**PF3D7_1031300 – DNA endonuclease activator Ctp1 C-terminal domain-containing protein in Plasmodium falciparum [Q8IJ92]**

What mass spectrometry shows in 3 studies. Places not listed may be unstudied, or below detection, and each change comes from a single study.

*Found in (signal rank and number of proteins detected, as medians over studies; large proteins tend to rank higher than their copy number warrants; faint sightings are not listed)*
gametocytes  #1600 of 4300 (1 study)
cultured cells  #1700 of 3500 (1 study)
asexual blood stage (Plasmodium falciparum with Homo sapiens)  #3600 of 5900 (1 study)

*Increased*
Plasmodium falciparum parasites in cultured human red blood cells, whole cell lysate | GID2 knockout vs wild type | 2.3× (n=5)
Plasmodium falciparum gametocytes in cultured human red blood cells | GD1 knockout vs wild type, day 3 | 1.7× (n=5)
Plasmodium falciparum gametocytes in cultured human red blood cells | GD1 knockout vs wild type, day 5 | 1.7× (n=5)